# Caenorhabditis elegans Phosphoenolypyruvate CarboxyKinase (pck-2)

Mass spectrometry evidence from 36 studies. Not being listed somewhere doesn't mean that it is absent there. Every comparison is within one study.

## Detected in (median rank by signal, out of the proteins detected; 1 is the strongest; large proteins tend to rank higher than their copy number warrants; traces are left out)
dauer larva	no. 13 of 3100 (1 study)
larva	no. 50 of 3300 (1 study)
young adult	no. 50 of 3000 (4 studies, 35 to 130)
L4 larva	no. 50 of 1700 (1 study)
whole worm	no. 47 of 1400 (1 study)
whole animal	no. 83 of 4300 (5 studies, 10 to 110)
whole body	no. 57 of 1800 (9 studies, middle half 47 to 160)
whole organism	no. 93 of 3800 (7 studies, 45 to 330)
whole body (Caenorhabditis elegans with Salmonella enterica)	no. 33 of 320 (1 study)
embryo	no. 81 of 1900 (1 study)
gonad	no. 140 of 2500 (1 study)
adult worm	no. 190 of 2100 (1 study)
intestine	no. 240 of 2100 (1 study)
germline	no. 220 of 720 (1 study)

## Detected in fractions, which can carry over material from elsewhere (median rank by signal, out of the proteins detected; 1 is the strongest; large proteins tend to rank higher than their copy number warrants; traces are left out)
whole-animal lysate, soluble fraction	no. 15 of 4000 (1 study)
whole-animal lysate, insoluble fraction	no. 21 of 2700 (1 study)
whole animal, insoluble fraction	no. 28 of 3900 (1 study)
whole animal, polysomes	no. 140 of 2900 (1 study)
larva, soluble fraction	no. 130 of 790 (1 study)

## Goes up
adult day 10 vs adult day 1 — single whole adult Caenorhabditis elegans worms — 1.5-fold (n=10)
adult day 5 vs adult day 1 — single whole adult Caenorhabditis elegans worms — 2.8-fold (n=11)
added Sip1 vs no added chaperone — insoluble fraction of lysate from non-synchronized hsp-17 deletion Caenorhabditis elegans heated at 37 °C — 2.3-fold (n=4)
daf-2(e1370) vs wild type, both at day 15 of adulthood — whole adult C. elegans worms — 1.5-fold (n=4)
rpn-6 RNAi vs empty vector RNAi — whole day 5 adult Caenorhabditis elegans worms — 1.6-fold (n=3)

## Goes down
adult day 10 vs adult day 5 — single whole adult Caenorhabditis elegans worms — 1.7-fold (n=10)
day 6 vs day 0, wild type — insoluble protein aggregates from Caenorhabditis elegans — 1.8-fold (n=3)
added Sip1 vs no added chaperone — soluble fraction of lysate from non-synchronized hsp-17 deletion Caenorhabditis elegans heated at 37 °C — 1.7-fold (n=4)
day 15 vs day 1 of adulthood, wild type — whole adult C. elegans worms — 1.7-fold (n=4)
200 µg/mL silica nanoparticles vs water mock control — whole 4-day-old adult Caenorhabditis elegans EG1285 unc-47p::GFP GABAergic reporter worms — 1.7-fold (n=6)

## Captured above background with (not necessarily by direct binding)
anti-Lys48-linked polyubiquitin IP vs anti-FLAG control IP — immunoprecipitates from wild-type Caenorhabditis elegans at day 5 of adulthood — 3.1-fold (n=3)
MSTR-1::TurboID pull-down vs wild-type N2 (no TurboID) — streptavidin pull-downs from L4-stage Caenorhabditis elegans worms grown on OP50 with biotin at 25 C — 3.4-fold (n=3)
TurboID::PRG-1 pull-down vs TurboID::PIE-1 3'UTR control — TurboID proximity-labelling pull-downs from adult Caenorhabditis elegans — 2.4-fold (n=3)